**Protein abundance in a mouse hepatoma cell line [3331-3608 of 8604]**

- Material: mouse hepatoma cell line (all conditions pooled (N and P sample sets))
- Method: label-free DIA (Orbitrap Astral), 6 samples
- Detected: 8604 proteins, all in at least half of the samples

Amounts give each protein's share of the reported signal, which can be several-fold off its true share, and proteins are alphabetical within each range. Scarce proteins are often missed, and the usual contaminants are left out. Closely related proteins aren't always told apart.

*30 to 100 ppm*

| gene | protein |
| --- | --- |
| 9930111J21Rik1 | Immunity related GTPase, B5-B3 tandem, isoform 1 |
| Ablim3 | Actin-binding LIM protein 3 |
| Acox2 | Peroxisomal acyl-coenzyme A oxidase 2 |
| Acyp1 | Acylphosphatase-1 |
| Agfg2 | Arf-GAP domain and FG repeat-containing protein 2 |
| Alg11 | GDP-Man:Man(3)GlcNAc(2)-PP-Dol alpha-1,2-mannosyltransferase |
| Alg8 | Dolichyl pyrophosphate Glc1Man9GlcNAc2 alpha-1,3-glucosyltransferase |
| Anapc7 | Anaphase-promoting complex subunit 7 |
| Ap3d1 | AP-3 complex subunit delta-1 |
| Ap3m1 | AP-3 complex subunit mu-1 |
| Appl1 | DCC-interacting protein 13-alpha |
| Arhgap12 | Rho GTPase-activating protein 12 |
| Arhgef11 | Rho guanine nucleotide exchange factor (GEF) 11 |
| Arhgef40 | Rho guanine nucleotide exchange factor 40 |
| Arid4b | AT-rich interactive domain-containing protein 4B |
| Ark2n | Protein ARK2N |
| Armc10 | Armadillo repeat-containing protein 10 |
| Asah2 | Neutral ceramidase |
| Atp2c1 | Calcium-transporting ATPase type 2C member 1 |
| Atp6v0a2 | V-type proton ATPase 116 kDa subunit a 2 |
| B4galnt1 | Beta-1,4 N-acetylgalactosaminyltransferase 1 |
| Bcl2l11 | Bcl-2-like protein 11 |
| Bcl9 | B-cell CLL/lymphoma 9 protein |
| Bicd2 | Protein bicaudal D homolog 2 |
| Blvra | Biliverdin reductase A |
| C1s1 | Complement C1s-1 subcomponent |
| C2cd5 | C2 domain-containing protein 5 |
| C3 | Complement C3 |
| Cant1 | Soluble calcium-activated nucleotidase 1 |
| Cbfb | Core-binding factor subunit beta |
| Cbx4 | E3 SUMO-protein ligase CBX4 |
| Ccdc12 | Coiled-coil domain-containing protein 12 |
| Ccz1 | Vacuolar fusion protein CCZ1 homolog |
| Cd38 | ADP-ribosyl cyclase/cyclic ADP-ribose hydrolase 1 |
| Cdc23 | Cell division cycle protein 23 homolog |
| Cdk5 | Cyclin-dependent kinase 5 |
| Cdkn1b | Cyclin-dependent kinase inhibitor 1B |
| Cdon | Cell adhesion molecule-related/down-regulated by oncogenes |
| Cenpq | Centromere protein Q |
| Chchd1 | Small ribosomal subunit protein mS37 |
| Chd2 | Chromodomain-helicase-DNA-binding protein 2 |
| Chst14 | Carbohydrate sulfotransferase 14 |
| Cic | Protein capicua homolog |
| Cmtr1 | Cap-specific mRNA (nucleoside-2'-O-)-methyltransferase 1 |
| Cog2 | Conserved oligomeric Golgi complex subunit 2 |
| Col18a1 | Collagen alpha-1(XVIII) chain |
| Coro2b | Coronin-2B |
| Cox11 | Cytochrome c oxidase assembly protein COX11, mitochondrial |
| Crat | Carnitine O-acetyltransferase |
| Creld2 | Protein disulfide isomerase Creld2 |
| Crot | Peroxisomal carnitine O-octanoyltransferase |
| Csk | Tyrosine-protein kinase CSK |
| Csl | Citrate synthase |
| Cwc27 | Spliceosome-associated protein CWC27 homolog |
| Cyth2 | Cytohesin-2 |
| Ddi2 | Protein DDI1 homolog 2 |
| Ddx24 | ATP-dependent RNA helicase DDX24 |
| Ddx41 | Probable ATP-dependent RNA helicase DDX41 |
| Derpc | Decreased expression in renal and prostate cancer protein |
| Dhodh | Dihydroorotate dehydrogenase (quinone), mitochondrial |
| Dhrs7 | Dehydrogenase/reductase SDR family member 7 |
| Dmd | Dystrophin |
| Dnajb11 | DnaJ homolog subfamily B member 11 |
| Dnajc11 | DnaJ homolog subfamily C member 11 |
| Dnajc15 | DnaJ homolog subfamily C member 15 |
| Dock1 | Dedicator of cytokinesis protein 1 |
| Ebp | 3-beta-hydroxysteroid-Delta(8),Delta(7)-isomerase |
| Efnb1 | Ephrin-B1 |
| Efr3a | Protein EFR3 homolog A |
| Eif2b1 | Translation initiation factor eIF2B subunit alpha |
| Eif2b3 | eIF-2B GDP-GTP exchange factor subunit gamma |
| Endog | Endonuclease G, mitochondrial |
| Fahd1 | Oxaloacetate tautomerase FAHD1, mitochondrial |
| Fam83h | Protein FAM83H |
| Fars2 | Phenylalanine--tRNA ligase, mitochondrial |
| Fau | Ubiquitin-like FUBI-ribosomal protein eS30 fusion protein |
| Fblim1 | Filamin-binding LIM protein 1 |
| Fermt2 | Fermitin family homolog 2 |
| Fhit | Bis(5'-adenosyl)-triphosphatase |
| Fmnl3 | Formin-like protein 3 |
| Fyttd1 | UAP56-interacting factor |
| Gabpa | GA-binding protein alpha chain |
| Garre1 | DUF4745 domain-containing protein |
| Gdpd1 | Lysophospholipase D GDPD1 |
| Gfus | GDP-L-fucose synthase |
| Gga3 | ADP-ribosylation factor-binding protein GGA3 |
| Gid8 | Glucose-induced degradation protein 8 homolog |
| Git1 | ARF GTPase-activating protein GIT1 |
| Gle1 | mRNA export factor GLE1 |
| Gnl1 | Guanine nucleotide-binding protein-like 1 |
| Gnpat | Dihydroxyacetone phosphate acyltransferase |
| Gpx1 | Glutathione peroxidase 1 |
| Gtf3c1 | General transcription factor 3C polypeptide 1 |
| Gtf3c4 | General transcription factor 3C polypeptide 4 |
| Hint2 | Adenosine 5'-monophosphoramidase HINT2 |
| Hirip3 | HIRA-interacting protein 3 |
| Hkdc1 | Hexokinase HKDC1 |
| Hmox1 | Heme oxygenase 1 |
| Igbp1 | Immunoglobulin-binding protein 1 |
| Impa2 | Inositol monophosphatase 2 |
| Ints3 | Integrator complex subunit 3 |
| Ints4 | Integrator complex subunit 4 |
| Irak4 | Interleukin-1 receptor-associated kinase 4 |
| Jcad | Junctional cadherin 5-associated protein |
| Kat7 | Histone acetyltransferase KAT7 |
| Kif2c | Kinesin-like protein KIF2C |
| Kifc1 | Kinesin-like protein KIFC1 |
| Kin | DNA/RNA-binding protein KIN17 |
| Klra2 | Killer cell lectin-like receptor 2 |
| Kti12 | Protein KTI12 homolog |
| Lamb3 | Laminin subunit beta-3 |
| Lgmn | Legumain |
| Llgl1 | Lethal(2) giant larvae protein homolog 1 |
| Lpgat1 | Acyl-CoA:lysophosphatidylglycerol acyltransferase 1 |
| Lrba | Lipopolysaccharide-responsive and beige-like anchor protein |
| Lrch4 | Leucine-rich repeat and calponin homology domain-containing protein 4 |
| Lrrc7 | Leucine-rich repeat-containing protein 7 |
| Magi1 | Membrane-associated guanylate kinase, WW and PDZ domain-containing protein 1 |
| Map2k4 | Dual specificity mitogen-activated protein kinase kinase 4 |
| Mau2 | MAU2 chromatid cohesion factor homolog |
| Meaf6 | Chromatin modification-related protein MEAF6 |
| Med17 | Mediator of RNA polymerase II transcription subunit 17 |
| Med30 | Mediator of RNA polymerase II transcription subunit 30 |
| Med4 | Mediator of RNA polymerase II transcription subunit 4 |
| Metap1 | Methionine aminopeptidase 1 |
| Mfn1 | Mitofusin-1 |
| Mgme1 | Mitochondrial genome maintenance exonuclease 1 |
| Mical3 | [F-actin]-monooxygenase MICAL3 |
| Mpp7 | MAGUK p55 subfamily member 7 |
| Mpzl1 | Myelin protein zero-like protein 1 |
| Mrpl32 | Large ribosomal subunit protein bL32m |
| Mrpl9 | Large ribosomal subunit protein bL9m |
| Mrps35 | Small ribosomal subunit protein mS35 |
| Mtg1 | Mitochondrial ribosome-associated GTPase 1 |
| Mtif2 | Translation initiation factor IF-2, mitochondrial |
| Mtif3 | Translation initiation factor IF-3, mitochondrial |
| Mtmr2 | Phosphatidylinositol-3,5-bisphosphate 3-phosphatase MTMR2 |
| Mtrf1l | Peptide chain release factor 1-like, mitochondrial |
| Myo6 | Unconventional myosin-VI |
| Mzt2 | Mitotic-spindle organizing protein 2 |
| Nadk2 | NAD kinase 2, mitochondrial |
| Nbn | Nibrin |
| Ndrg1 | Protein NDRG1 |
| Ndufa9 | NADH dehydrogenase [ubiquinone] 1 alpha subcomplex subunit 9, mitochondrial |
| Nfkbia | NF-kappa-B inhibitor alpha |
| Ngef | Ephexin-1 |
| Noc3l | Nucleolar complex protein 3 homolog |
| Notch2 | Neurogenic locus notch homolog protein 2 |
| Nr2c2 | Nuclear receptor subfamily 2 group C member 2 |
| Nsa2 | Ribosome biogenesis protein NSA2 homolog |
| Nsun5 | 28S rRNA (cytosine-C(5))-methyltransferase |
| Nt5c3a | Cytosolic 5'-nucleotidase 3A |
| Nudcd3 | NudC domain-containing protein 3 |
| Nudt16l1 | Tudor-interacting repair regulator protein |
| Nudt9 | ADP-ribose pyrophosphatase, mitochondrial |
| Nusap1 | Nucleolar and spindle-associated protein 1 |
| Oxr1 | Oxidation resistance protein 1 |
| Paat | ATPase PAAT |
| Pald1 | Paladin |
| Papola | Poly(A) polymerase alpha |
| Pde2a | cGMP-dependent 3',5'-cyclic phosphodiesterase |
| Pelo | Protein pelota homolog |
| Pepd | Xaa-Pro dipeptidase |
| Pex5 | Peroxisomal targeting signal 1 receptor |
| Pgap1 | GPI inositol-deacylase |
| Phax | Phosphorylated adapter RNA export protein |
| Phf10 | PHD finger protein 10 |
| Pi4k2a | Phosphatidylinositol 4-kinase type 2-alpha |
| Piezo1 | Piezo-type mechanosensitive ion channel component 1 |
| Pip4k2c | Phosphatidylinositol 5-phosphate 4-kinase type-2 gamma |
| Pls1 | Plastin-1 |
| Pno1 | RNA-binding protein PNO1 |
| Pofut2 | GDP-fucose protein O-fucosyltransferase 2 |
| Polb | DNA polymerase beta |
| Ppp1r8 | Nuclear inhibitor of protein phosphatase 1 |
| Ppp5c | Serine/threonine-protein phosphatase 5 |
| Prcc | Papillary Renal Cell carcinoma (Translocation-associated) |
| Prdm2 | PR domain containing 2, with ZNF domain |
| Prkd2 | Serine/threonine-protein kinase D2 |
| Prmt3 | Protein arginine N-methyltransferase 3 |
| Pusl1 | tRNA pseudouridine synthase-like 1 |
| Pwp1 | Periodic tryptophan protein 1 homolog |
| Pycr3 | Pyrroline-5-carboxylate reductase 3 |
| Q9D937 | Uncharacterized protein C11orf98 homolog |
| Rab4b | Ras-related protein Rab-4B |
| Rabep2 | Rab GTPase-binding effector protein 2 |
| Ralbp1 | RalA-binding protein 1 |
| Ralgapa2 | Ral GTPase-activating protein subunit alpha-2 |
| Rbm34 | RNA-binding protein 34 |
| Rbm4b | RNA-binding protein 4B |
| Reps1 | RalBP1-associated Eps domain-containing protein 1 |
| Rex1bd | Required for excision 1-B domain-containing protein |
| Riox2 | Ribosomal oxygenase 2 |
| Rnf13 | E3 ubiquitin-protein ligase RNF13 |
| Rnf213 | E3 ubiquitin-protein ligase RNF213 |
| Rnf216 | E3 ubiquitin-protein ligase RNF216 |
| Rpf1 | Ribosome production factor 1 |
| Rprd1a | Regulation of nuclear pre-mRNA domain-containing protein 1A |
| Rragc | Ras-related GTP-binding protein C |
| S100a1 | Protein S100-A1 |
| Saal1 | Protein SAAL1 |
| Sbno1 | Protein strawberry notch homolog 1 |
| Scaf1 | Splicing factor, arginine/serine-rich 19 |
| Scd1 | Acyl-CoA desaturase 1 |
| Sdf2 | Stromal cell-derived factor 2 |
| Sec14l1 | SEC14-like protein 1 |
| Sel1l | Protein sel-1 homolog 1 |
| Senp1 | Sentrin-specific protease 1 |
| Septin10 | Septin-10 |
| Serpinb5 | Serpin B5 |
| Setd3 | Actin-histidine N-methyltransferase |
| Sfswap | Splicing factor, suppressor of white-apricot homolog |
| Sgf29 | SAGA-associated factor 29 |
| Sh3kbp1 | SH3 domain-containing kinase-binding protein 1 |
| Sidt2 | SID1 transmembrane family member 2 |
| Skic2 | Superkiller complex protein 2 |
| Slc25a32 | Solute carrier family 25 member 32 |
| Slc9a8 | Sodium/hydrogen exchanger 8 |
| Smad4 | Mothers against decapentaplegic homolog 4 |
| Smap1 | Stromal membrane-associated protein 1 |
| Smarca2 | SWI/SNF-related matrix-associated actin-dependent regulator of chromatin subfamily A member 2 |
| Snap47 | Synaptosomal-associated protein 47 |
| Snx27 | Sorting nexin-27 |
| Sowahc | Ankyrin repeat domain-containing protein SOWAHC |
| Srcap | Snf2-related CREBBP activator protein |
| Srp19 | Signal recognition particle 19 kDa protein |
| St3gal1 | CMP-N-acetylneuraminate-beta-galactosamide-alpha-2,3-sialyltransferase 1 |
| Stag2 | Cohesin subunit SA-2 |
| Stam | Signal transducing adapter molecule 1 |
| Stard13 | StAR-related lipid transfer protein 13 |
| Stn1 | CST complex subunit STN1 |
| Taf12 | Transcription initiation factor TFIID subunit 12 |
| Taf4 | TATA-box binding protein associated factor 4 |
| Tapt1 | Transmembrane anterior posterior transformation protein 1 |
| Tbc1d2b | TBC1 domain family member 2B |
| Tex264 | Testis-expressed protein 264 homolog |
| Thsd4 | Thrombospondin type-1 domain-containing protein 4 |
| Tkfc | Triokinase/FMN cyclase |
| Tm7sf3 | Transmembrane 7 superfamily member 3 |
| Tmem104 | Transmembrane protein 104 |
| Tmem106b | Transmembrane protein 106B |
| Tmem192 | Transmembrane protein 192 |
| Tmem263 | Transmembrane protein 263 |
| Tmppe | Transmembrane protein with metallophosphoesterase domain |
| Tmt1a | AAM-B protein |
| Tor1b | Torsin-1B |
| Trim14 | Tripartite motif-containing protein 14 |
| Trim32 | E3 ubiquitin-protein ligase TRIM32 |
| Tsg101 | Tumor susceptibility gene 101 protein |
| Tsnax | Translin-associated protein X |
| Ttll12 | Tubulin--tyrosine ligase-like protein 12 |
| Tyw1 | S-adenosyl-L-methionine-dependent tRNA 4-demethylwyosine synthase TYW1 |
| Ube2v1 | Ubiquitin-conjugating enzyme E2 variant 1 |
| Ugt1a6 | UDP-glucuronosyltransferase 1A6 |
| Usp16 | Ubiquitin carboxyl-terminal hydrolase 16 |
| Usp47 | Ubiquitin carboxyl-terminal hydrolase 47 |
| Uxs1 | UDP-glucuronic acid decarboxylase 1 |
| Vac14 | Protein VAC14 homolog |
| Virma | Protein virilizer homolog |
| Vps39 | Vam6/Vps39-like protein |
| Vrk3 | Serine/threonine-protein kinase VRK3 |
| Wdr48 | WD repeat-containing protein 48 |
| Xpo5 | Exportin-5 |
| Yars2 | Tyrosine--tRNA ligase, mitochondrial |
| Yipf2 | Protein YIPF2 |
| Yju2 | Splicing factor YJU2 |
| Ythdf1 | YTH domain-containing family protein 1 |
| Zc3h18 | Zinc finger CCCH domain-containing protein 18 |
| Zdhhc20 | Palmitoyltransferase ZDHHC20 |
| Zfand5 | AN1-type zinc finger protein 5 |
| Zfp384 | Zinc finger protein 384 |
| Zgpat | Zinc finger CCCH-type with G patch domain-containing protein |
| Zmym4 | Zinc finger MYM-type protein 4 |
| Znf281 | Zinc finger protein 281 |
| Znf593 | Zinc finger protein 593 |
| Znf598 | E3 ubiquitin-protein ligase ZNF598 |
| Zscan26 | Zinc finger and SCAN domain-containing protein 26 |
| Zw10 | Centromere/kinetochore protein zw10 homolog |